Title: Lipid changes in human prostate cancer versus matched adjacent benign tissue, positive-mode LC-MS

Tumour tissue (at least 70% cancer) and matched tumour-free adjacent tissue were collected from the same radical prostatectomy patients. Lipids were extracted and profiled by reversed-phase LC-MS in positive ion mode. Cholesterol can be stored as cholesteryl esters, and fatty acids as triacylglycerols, in lipid droplets.

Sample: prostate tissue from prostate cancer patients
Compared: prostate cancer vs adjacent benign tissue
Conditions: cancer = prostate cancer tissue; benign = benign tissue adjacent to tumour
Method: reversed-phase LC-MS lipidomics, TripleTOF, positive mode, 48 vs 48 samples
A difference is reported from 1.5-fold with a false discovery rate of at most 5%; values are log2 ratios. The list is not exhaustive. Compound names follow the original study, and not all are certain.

Of 260 compounds tested, 26 were higher and 5 lower in “cancer” than in “benign”.

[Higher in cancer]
CE 22:1: +2.0, 41/48 agree; CE 20:1: +1.9, 42/48 agree; CE 22:2: +1.8, 35/48 agree; CE 24:1: +1.5, 37/48 agree; CE 20:0: +1.3, 35/48 agree; CE 18:0: +1.3, 38/48 agree; TG 58:1: +1.2, 39/48 agree; CE 22:4: +1.2, 36/48 agree; TG 56:1: +1.1, 39/48 agree; CE 20:3: +1.0, 38/48 agree; TG 56:0: +1.0, 41/48 agree; CE 22:6: +1.0, 39/48 agree; TG 54:1: +1.0, 43/48 agree; TG 56:2: +1.0, 40/48 agree; TG 60:2: +1.0, 41/48 agree; TG 60:1: +0.9, 35/48 agree; TG 58:2: +0.9, 39/48 agree; TG 58:3: +0.9, 38/48 agree; TG 58:4: +0.8, 37/48 agree; TG 52:1: +0.8, 39/48 agree; TG 56:3: +0.8, 36/48 agree; TG 60:3: +0.7, 38/48 agree; TG 54:2: +0.7, 36/48 agree; TG 60:4: +0.7, 36/48 agree; TG 51:1: +0.7, 40/48 agree; TG 53:2: +0.6, 38/48 agree.

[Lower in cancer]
PS 38:7: -0.9, 40/48 agree; PE P-38:4: -0.7, 42/48 agree; PC 42:9: -0.7, 37/48 agree; SM 41:4: -0.7, 36/48 agree; DG 38:4: -0.6, 40/48 agree.

Most of the lipids higher in tumour are triacylglycerols, mainly with few double bonds. Cholesteryl esters, which include the largest increases, make up the rest and are a mix of saturated, monounsaturated and polyunsaturated chains. Together these point to more neutral lipid storage. Cholesteryl ester accumulation has previously been linked to aggressive prostate cancer. The few lipids lower in tumour are mostly polyunsaturated membrane species.